Title: tRNA (guanine(9)-N(1))-methyltransferase (Os02g0725600) in Oryza sativa

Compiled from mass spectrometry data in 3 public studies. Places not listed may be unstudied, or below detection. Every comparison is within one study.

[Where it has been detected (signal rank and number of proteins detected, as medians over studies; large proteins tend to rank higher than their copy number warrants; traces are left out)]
seed — rank 3300 of 6000 (1 study)
leaf — rank 4900 of 7700 (2 studies, 4700 to 5200)

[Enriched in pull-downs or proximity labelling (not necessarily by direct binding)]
pull-downs from native extracts of 2-week-old rice seedlings; pull-down from GPX1-overexpressing line vs wild type: 31-fold (n=3)

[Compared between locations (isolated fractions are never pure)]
Oryza sativa; seed vs leaf: 1.7-fold higher (n=3)